## Arabidopsis thaliana Eukaryotic aspartyl protease family protein (At5g19100)

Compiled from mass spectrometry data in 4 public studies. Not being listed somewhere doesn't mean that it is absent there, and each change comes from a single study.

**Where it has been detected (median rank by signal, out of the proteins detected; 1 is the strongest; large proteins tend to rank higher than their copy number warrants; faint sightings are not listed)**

- cultured cells — #1200 of 2800 (1 study)

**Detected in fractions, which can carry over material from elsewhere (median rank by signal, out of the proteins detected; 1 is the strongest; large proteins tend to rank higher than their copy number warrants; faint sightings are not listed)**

- rosette, apoplast — #180 of 780 (1 study)

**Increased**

- imbibed (48 h) vs after-ripened seeds, monosomal fraction, in seeds of Arabidopsis thaliana accession Col-0: quantified only in Col IM mono (n=3)

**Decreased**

- 72 h white light vs 0 h (etiolated), in whole seedlings of Arabidopsis thaliana Col-0 grown 3 days in the dark: 6.4× (n=3)
- 96 h white light vs 0 h (etiolated), in whole seedlings of Arabidopsis thaliana Col-0 grown 3 days in the dark: 5.7× (n=3)